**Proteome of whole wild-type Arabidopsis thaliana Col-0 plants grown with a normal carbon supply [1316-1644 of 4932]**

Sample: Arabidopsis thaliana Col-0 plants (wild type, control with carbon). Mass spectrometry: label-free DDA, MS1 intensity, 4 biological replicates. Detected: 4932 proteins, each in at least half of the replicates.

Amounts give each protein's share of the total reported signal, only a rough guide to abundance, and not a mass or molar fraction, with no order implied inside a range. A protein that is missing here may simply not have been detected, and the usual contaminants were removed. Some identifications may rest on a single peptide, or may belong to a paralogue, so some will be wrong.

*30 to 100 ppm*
4CLL5 Peroxisomal OPC-8:0-CoA ligase 1
4CLL7 4-coumarate--CoA ligase-like 7
AAO2 Indole-3-acetaldehyde oxidase
ABCI7 Protein ABCI7, chloroplastic
ABCI8 Iron-sulfur cluster assembly SufBD family protein ABCI8, chloroplastic
ABH1 Nuclear cap-binding protein subunit 1
ACCT1 Acetyl-CoA acetyltransferase 1
ADF2 Actin-depolymerizing factor 2
ADT2 Arogenate dehydratase/prephenate dehydratase 2, chloroplastic
AE7 Protein AE7
AK1 Aspartokinase 1, chloroplastic
APK1 Adenylyl-sulfate kinase 1, chloroplastic
ARGAH1 Arginase 1, mitochondrial
ARGAH2 Arginase 2, chloroplastic/mitochondrial
ASA1 Anthranilate synthase alpha subunit 1, chloroplastic
ASD1 Alpha-L-arabinofuranosidase 1
At1g02150 Pentatricopeptide repeat-containing protein At1g02150
At1g06550 3-hydroxyisobutyryl-CoA hydrolase-like protein 5
At1g06900 Nardilysin-like
At1g07660 Histone H4
At1g14210 Uncharacterized protein
At1g14960 (thale cress) hypothetical protein
AT1G17100.1 cytosolic heme (tetrapyrrole) binding protein 1, haem-binding protein 1
At1g22410 Phospho-2-dehydro-3-deoxyheptonate aldolase
AT1G29310.1
At1g29850 Programmed Cell Death protein 5
At1g33040 Nascent polypeptide-associated complex subunit alpha-like protein 5
AT1G36390.2 Chloroplast GrpE 2
AT1G48860.1 5-enolpyruvylshikimate-3-phosphate synthase
At1g51650 ATP synthase subunit epsilon, mitochondrial
At1g52670 biotin/lipoyl attachment domain containing 2, BCCP-Like Protein 1
At1g52730 Serine-threonine kinase receptor-associated protein
At1g54220 Dihydrolipoyllysine-residue acetyltransferase component 3 of pyruvate dehydrogenase complex, mitochondrial
At1g55090 Glutamine-dependent NAD(+) synthetase
At1g55890 Small ribosomal subunit protein mS78 (rPPR3a)
At1g66070 Eukaryotic translation initiation factor 3 subunit J
At1g67350 At1g67350
At1g75280 Isoflavone reductase homolog P3
At1g76010 Uncharacterized protein At1g76010
At1g78830 EP1-like glycoprotein 2
At2g02050 NADH dehydrogenase [ubiquinone] 1 beta subcomplex subunit 7
At2g03820 Nonsense-Mediated mRNA Decay 3
At2g21270 ubiquitin fusion degradation 1
At2g24580 Probable sarcosine oxidase
At2g25280 Protein MEMO1
At2g34040 Apoptosis inhibitory protein 5 (API5)
At2g35010 Thioredoxin O1, mitochondrial
At2g35410 Putative chloroplast RNA binding protein
At2g35920 DExH-box ATP-dependent RNA helicase DExH1
At2g40290 Eukaryotic translation initiation factor 2 subunit alpha homolog
At2g43945 Cysteine sulfinate desulfinase/cysteine desulfurase and related enzymes
At2g47970 NPL4-like protein 2
At3g02740 Peptidase A1 domain-containing protein
At3g04600 Tryptophan--tRNA ligase, cytoplasmic
At3g07470 DUF538 family protein
AT3G07480.1 mitochondrial complex I ferredoxin
At3g11710 Lysine--tRNA ligase, cytoplasmic
AT3G12670.1 CTP synthase 2, embryo defective 2742
At3g15020 Malate dehydrogenase 2, mitochondrial
At3g15450 Aluminum induced protein with YGL and LRDR motifs
At3g20790 NAD(P)-binding Rossmann-fold superfamily protein
AT3G23570.2
At3g47110 Putative receptor-like protein kinase At3g47110
At3g57890 TBCC domain-containing protein 1
At3g59980 (thale cress) hypothetical protein
At3g60450 Phosphoglycerate mutase family protein
AT4G00860.1 Arabidopsis thaliana ozone-induced protein 1
At4g02860 D-amino acid racemase2
AT4G17100.1
At4g17830 Acetylornithine deacetylase
At4g20440 small nuclear ribonucleoprotein associated protein B
At4g21105 Cytochrome-c oxidase/ electron carrier
At4g27585 stomatin-like protein 1
At4g29120 Probable 3-hydroxyisobutyrate dehydrogenase-like 1, mitochondrial
AT4G29260.1 Vegetative Storage Protein 3
At4g29490 Xaa-Pro dipeptidase
At4g29670 Thioredoxin-like 2-2, chloroplastic
At4g29680 Alkaline-phosphatase-like family protein
At4g29700 Uncharacterized protein
At4g30010 AT4g30010/F6G3_40
At4g30620 Nucleoid-associated protein At4g30620, chloroplastic
At4g35850 Pentatricopeptide repeat-containing protein At4g35850, mitochondrial
At4g37210 NUCLEAR AUTOANTIGENIC SPERM PROTEIN
At4g37340 cytochrome P450, family 81, subfamily D, polypeptide 3
AT4G38920.1 vacuolar-type H(+)-ATPase C3
At5g06060 Tropinone reductase homolog At5g06060
AT5G08540.1
AT5G08570.3
At5g09620 Octicosapeptide/Phox/Bem1p family protein
At5g12110 Elongation factor 1-beta 1
At5g12950 Proline-tRNA ligase (DUF1680)
At5g13850 Nascent polypeptide-associated complex subunit alpha-like protein 3
At5g15320 ATP synthase E chain
At5g15870 glucan endo-1,3-beta-D-glucosidase
AT5G16660.1
At5g19230 Uncharacterized GPI-anchored protein At5g19230
AT5G38530.1 tryptophan synthase beta type 2
At5g39570 Uncharacterized protein At5g39570
At5g48960 HAD-superfamily hydrolase, subfamily IG, 5'-nucleotidase
At5g53140 Probable protein phosphatase 2C 76
At5g58490 NAD-dependent epimerase/dehydratase domain-containing protein
At5g61510 Probable quinone oxidoreductase
At5g64030 Probable methyltransferase PMT26
At5g64130 (thale cress) hypothetical protein
At5g64460 Phosphoglycerate mutase-like protein 1
At5g64650 50S ribosomal protein L17
At5g65750 2-oxoglutarate dehydrogenase, E1 component
ATP4 ATP synthase protein MI25
B''BETA Serine/threonine protein phosphatase 2A regulatory subunit B''beta
BAM5 Beta-amylase 5
BGLU22 Beta-glucosidase 22
BIO2 Biotin synthase, mitochondrial
BPA1 Binding partner of ACD11 1
BRR2A DExH-box ATP-dependent RNA helicase DExH12
BSL2 Serine/threonine-protein phosphatase BSL2
BXL1 Beta-D-xylosidase 1
BXL6 Probable beta-D-xylosidase 6
CAO Signal recognition particle 43 kDa protein, chloroplastic
CAT1 Catalase-1
CCR1 Cinnamoyl-CoA reductase 1
CDA1 Cytidine deaminase 1
CER2 Protein ECERIFERUM 2
CHI-B Basic endochitinase B
CHLM Magnesium protoporphyrin IX methyltransferase, chloroplastic
CLC2 Clathrin light chain 2
CLMP1 Protein CLMP1
CLPP6 ATP-dependent Clp protease proteolytic subunit 6, chloroplastic
CLPR4 ATP-dependent Clp protease proteolytic subunit-related protein 4, chloroplastic
CML13 Probable calcium-binding protein CML13
COX2 Cytochrome c oxidase subunit 2
COX5B-2 Cytochrome c oxidase subunit 5b-2, mitochondrial
COX6B-1 Cytochrome c oxidase subunit 6b-1
CP31B RNA-binding protein CP31B, chloroplastic
CPA N-carbamoylputrescine amidase
CPK11 Calcium-dependent protein kinase 11
CPK3 Calcium-dependent protein kinase 3
CPN60B3 Chaperonin 60 subunit beta 3, chloroplastic
CRD1 Magnesium-protoporphyrin IX monomethyl ester [oxidative] cyclase, chloroplastic
CSN3 COP9 signalosome complex subunit 3
CSN6A COP9 signalosome complex subunit 6a
CUL1 Cullin-1
CXE5 Probable carboxylesterase 5
CYN Cyanate hydratase
CYP20-1 Peptidyl-prolyl cis-trans isomerase CYP20-1
CYP83A1 Cytochrome P450 83A1
CYTB5-C Cytochrome B5 isoform C
DAAT D-amino-acid transaminase, chloroplastic
DCD Bifunctional D-cysteine desulfhydrase/1-aminocyclopropane-1-carboxylate deaminase, mitochondrial
DELTA-OAT Ornithine aminotransferase, mitochondrial
DJ1D Protein DJ-1 homolog D
DJ1E DJ-1 protein homolog E
DPE1 4-alpha-glucanotransferase DPE1, chloroplastic/amyloplastic
DRG1 Developmentally-regulated G-protein 1
DSK2A Ubiquitin domain-containing protein DSK2a
ECH2 Enoyl-CoA hydratase 2, peroxisomal
EIF(ISO)4E Eukaryotic translation initiation factor isoform 4E
EIF6-2 Eukaryotic translation initiation factor 6-2
EMB2768 Tyrosine--tRNA ligase, chloroplastic/mitochondrial
EMB86 Alanine--tRNA ligase, chloroplastic/mitochondrial
FBA4 Fructose-bisphosphate aldolase 4, cytosolic
FD3 Ferredoxin-3, chloroplastic
FIB1 rRNA 2'-O-methyltransferase fibrillarin 1
FKBP13 Peptidyl-prolyl cis-trans isomerase FKBP13, chloroplastic
FKBP15-1 Peptidyl-prolyl cis-trans isomerase FKBP15-1
FKBP16-3 Peptidyl-prolyl cis-trans isomerase FKBP16-3, chloroplastic
FLA1 Fasciclin-like arabinogalactan protein 1
FRO1 NADH dehydrogenase [ubiquinone] iron-sulfur protein 4, mitochondrial
FSD2 Superoxide dismutase [Fe] 2, chloroplastic
FSD3 Superoxide dismutase [Fe] 3, chloroplastic
FTRC Ferredoxin-thioredoxin reductase catalytic chain, chloroplastic
FTSZ2-1 Cell division protein FtsZ homolog 2-1, chloroplastic
GAMMACA3 Gamma carbonic anhydrase 3, mitochondrial
GAMMACAL1 Gamma carbonic anhydrase-like 1, mitochondrial
GAPCP2 Glyceraldehyde-3-phosphate dehydrogenase GAPCP2, chloroplastic
GGH2 Gamma-glutamyl hydrolase 2
GLCNAC1PUT1 UDP-N-acetylglucosamine diphosphorylase 1
GLDH L-galactono-1,4-lactone dehydrogenase, mitochondrial
GLX2-2 Hydroxyacylglutathione hydrolase cytoplasmic
GRXS12 Monothiol glutaredoxin-S12, chloroplastic
GRXS14 Monothiol glutaredoxin-S14, chloroplastic
GYRBM DNA gyrase subunit B, mitochondrial
HEN2 DExH-box ATP-dependent RNA helicase DExH10
HEXO1 Beta-hexosaminidase 1
HMT-2 Homocysteine S-methyltransferase 2
HO1 Heme oxygenase 1, chloroplastic
HSP70-15 Heat shock 70 kDa protein 15
HSP70-16 Heat shock 70 kDa protein 16
HSP70-17 Heat shock 70 kDa protein 17
HSP70-4 Heat shock 70 kDa protein 4
IGMT1 Indole glucosinolate O-methyltransferase 1
IMPL1 Phosphatase IMPL1, chloroplastic
IPP1 Isopentenyl-diphosphate Delta-isomerase I, chloroplastic
ISPF 2-C-methyl-D-erythritol 2,4-cyclodiphosphate synthase, chloroplastic
ITPK1 Inositol-tetrakisphosphate 1-kinase 1
IVD Isovaleryl-CoA dehydrogenase, mitochondrial
KAS 3-oxoacyl-[acyl-carrier-protein] synthase, mitochondrial
KDSA1 2-dehydro-3-deoxyphosphooctonate aldolase 1
KIN10 SNF1-related protein kinase catalytic subunit alpha KIN10
LEC Lectin-like protein LEC
LHCA2 Photosystem I chlorophyll a/b-binding protein 2, chloroplastic
LHCA4 Chlorophyll a-b binding protein 4, chloroplastic
LKR/SDH Alpha-aminoadipic semialdehyde synthase
LON1 Lon protease homolog 1, mitochondrial
LOX1 Linoleate 9S-lipoxygenase 1
LPA3 Protein LPA3
LPAT2 1-acyl-sn-glycerol-3-phosphate acyltransferase 2
LSM6B Sm-like protein LSM36B
LYSA1 Diaminopimelate decarboxylase 1, chloroplastic
MCCB Methylcrotonoyl-CoA carboxylase beta chain, mitochondrial
MDH2 Malate dehydrogenase 2, cytoplasmic
MEFG2 Elongation factor G-2, mitochondrial
MPK4 Mitogen-activated protein kinase 4
MRF3 MA3 DOMAIN-CONTAINING TRANSLATION REGULATORY FACTOR 3
MRSA2 Peptide methionine sulfoxide reductase A2
MSR4 Peptide methionine sulfoxide reductase A4, chloroplastic
MSRB5 Peptide methionine sulfoxide reductase B5
NAD9 NADH dehydrogenase [ubiquinone] iron-sulfur protein 3
NAPRT1 Nicotinate phosphoribosyltransferase 1
NFS2 Cysteine desulfurase 1, chloroplastic
NIFS1 Cysteine desulfurase, mitochondrial
NSP5 Thiohydroximate-O-sulfate sulfur/sulfate-lyase (nitrile-forming) NSP5
OMR1 Threonine dehydratase biosynthetic, chloroplastic
OPR1 12-oxophytodienoate reductase 1
OSCA3.1 Hyperosmolality-gated Ca2+ permeable channel 3.1
OST48 Dolichyl-diphosphooligosaccharide--protein glycosyltransferase 48 kDa subunit
OTU2 OVARIAN TUMOR DOMAIN-containing deubiquitinating enzyme 2
OVA5 Lysine--tRNA ligase, chloroplastic/mitochondrial
PATL4 Patellin-4
PBB1 Proteasome subunit beta type-7-A
petA Cytochrome f
petD Cytochrome b6-f complex subunit 4
PIN1 Peptidyl-prolyl cis-trans isomerase Pin1
PIP Proline iminopeptidase
PIP1-3 Aquaporin PIP1-3
PIP2-7 Aquaporin PIP2-7
PK Pyridoxal kinase
PKP3 Plastidial pyruvate kinase 3, chloroplastic
PLAT1 PLAT domain-containing protein 1
PMK Phosphomevalonate kinase, peroxisomal
PMRT15 Protein arginine N-methyltransferase 1.5
PROC1 Pyrroline-5-carboxylate reductase
PRP39-1 Pre-mRNA-processing factor 39-1
PRP8A Pre-mRNA-processing-splicing factor 8A
PRXQ Peroxiredoxin Q, chloroplastic
psaA Photosystem I P700 chlorophyll a apoprotein A1
psaB Photosystem I P700 chlorophyll a apoprotein A2
PSAL Photosystem I reaction center subunit XI, chloroplastic
PSB28 Photosystem II reaction center PSB28 protein, chloroplastic
psbC Photosystem II CP43 reaction center protein
PSP Phosphoserine phosphatase, chloroplastic
PSRP5 Large ribosomal subunit protein cL37
PUR2 Phosphoribosylamine--glycine ligase, chloroplastic
PYD3 Beta-ureidopropionase
PYL1 Abscisic acid receptor PYL1
PYR1 Abscisic acid receptor PYR1
PYRD Riboflavin biosynthesis protein PYRD, chloroplastic
RABA2C Ras-related protein RABA2c
RACK1B Small ribosomal subunit protein RACK1y
RANBP1B Ran-binding protein 1 homolog b
RD19A Cysteine protease RD19A
RHM2 Trifunctional UDP-glucose 4,6-dehydratase/UDP-4-keto-6-deoxy-D-glucose 3,5-epimerase/UDP-4-keto-L-rhamnose-reductase RHM2
RIBA1 Bifunctional riboflavin biosynthesis protein RIBA 1, chloroplastic
RP1 Pyruvate, phosphate dikinase regulatory protein 1, chloroplastic
RPL10AC Large ribosomal subunit protein uL1x
RPL13 Large ribosomal subunit protein uL13c
RPL14A Large ribosomal subunit protein eL14z
RPL19B Large ribosomal subunit protein eL19z
rpl23-A Large ribosomal subunit protein uL23cz/uL23cy
RPL28 Large ribosomal subunit protein bL28c
RPL31A Large ribosomal subunit protein eL31z
rpl32 Large ribosomal subunit protein bL32c
RPL34C Large ribosomal subunit protein eL34x
RPL35 Large ribosomal subunit protein bL35c
RPL35AC Large ribosomal subunit protein eL33y
RPN1B 26S proteasome non-ATPase regulatory subunit 2 homolog B
RPN2 Dolichyl-diphosphooligosaccharide--protein glycosyltransferase subunit 2
RPN2B 26S proteasome non-ATPase regulatory subunit 1 homolog B
RPP2D Large ribosomal subunit protein P2w
rps14 Small ribosomal subunit protein uS14c
RPS14C Small ribosomal subunit protein uS11x
RPS21B Small ribosomal subunit protein eS21z
RPS21C Small ribosomal subunit protein eS21y
RPS5A Small ribosomal subunit protein uS7z
RPS6 Small ribosomal subunit protein bS6c
S-ACP-DES5 Stearoyl-[acyl-carrier-protein] 9-desaturase 5, chloroplastic
S-ACP-DES6 Stearoyl-[acyl-carrier-protein] 9-desaturase 6, chloroplastic
SBP3 Selenium-binding protein 3
SBT1.4 Subtilisin-like protease SBT1.4
SBT1.7 Subtilisin-like protease SBT1.7
SCP2 Sterol carrier protein 2
SDH5 Succinate dehydrogenase subunit 5, mitochondrial
SDH6 Succinate dehydrogenase subunit 6, mitochondrial
SEC13B Protein transport protein SEC13 homolog B
SEC24B Protein transport protein SEC24 B
SGT1B Protein SGT1 homolog B
SPP Stromal processing peptidase, chloroplastic
SS1 Starch synthase 1, chloroplastic/amyloplastic
SSL12 Protein STRICTOSIDINE SYNTHASE-LIKE 12
STR18 Thiosulfate sulfurtransferase 18
STY46 Serine/threonine-protein kinase STY46
TAT Tyrosine aminotransferase
THF1 Protein THYLAKOID FORMATION 1, chloroplastic
TIC40 Protein TIC 40, chloroplastic
TIL Temperature-induced lipocalin-1
TL17 Thylakoid lumenal 17.4 kDa protein, chloroplastic
TOC75-3 Protein TOC75-3, chloroplastic
TOL1 TOM1-like protein 1
TOM40-1 Mitochondrial import receptor subunit TOM40-1
TOPP1 Serine/threonine-protein phosphatase PP1 isozyme 1
TOPP2 Serine/threonine-protein phosphatase PP1 isozyme 2
UBP13 Ubiquitin C-terminal hydrolase 13
UBP1C Oligouridylate-binding protein 1C
UCRQ-1 Cytochrome b-c1 complex subunit 8-1, mitochondrial
UEV1D Ubiquitin-conjugating enzyme E2 variant 1D
UGGT UDP-glucose:glycoprotein glucosyltransferase
UGT74F2 UDP-glycosyltransferase 74F2
UGT78D1 Flavonol-3-O-rhamnosyltransferase
UKL2 Uridine/cytidine kinase UKL1, chloroplastic
VAMP722 Vesicle-associated membrane protein 722
VCS Enhancer of mRNA-decapping protein 4
VHA-d1 V-type proton ATPase subunit d1
VHA-F V-type proton ATPase subunit F
VSR4 Vacuolar-sorting receptor 4
VTE3 2-methyl-6-phytyl-1,4-hydroquinone methyltransferase, chloroplastic
WHY3 Single-stranded DNA-binding protein WHY3, chloroplastic
XTH7 Probable xyloglucan endotransglucosylase/hydrolase protein 7
XYL1 Alpha-xylosidase 1
YMF19 ATP synthase protein YMF19
ZDS1 Zeta-carotene desaturase, chloroplastic/chromoplastic